Title: FecR protein domain-containing protein (PA4035) in Pseudomonas aeruginosa [Q9HWZ2]

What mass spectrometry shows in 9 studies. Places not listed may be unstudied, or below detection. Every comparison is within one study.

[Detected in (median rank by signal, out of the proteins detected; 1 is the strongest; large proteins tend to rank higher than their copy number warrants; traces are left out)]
- cultured cells (Pseudomonas aeruginosa with Pseudomonas phage WCHPA-P1) | no. 920 of 3400 (1 study)
- cultured cells | no. 1400 of 3100 (8 studies, middle half 1000 to 1600)
- cultured cells (Pseudomonas aeruginosa with Pseudomonas phage phiKZ) | no. 1800 of 3300 (1 study)

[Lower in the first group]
- Pseudomonas aeruginosa clinical isolate LESB58 grown in cation-adjusted Mueller-Hinton broth; aztreonam (4 h) vs untreated 4 h control: 2.2x (n=4)
- Pseudomonas aeruginosa clinical isolate LESB58 grown in cation-adjusted Mueller-Hinton broth; piperacillin (4 h) vs untreated 4 h control: 2.1x (n=4)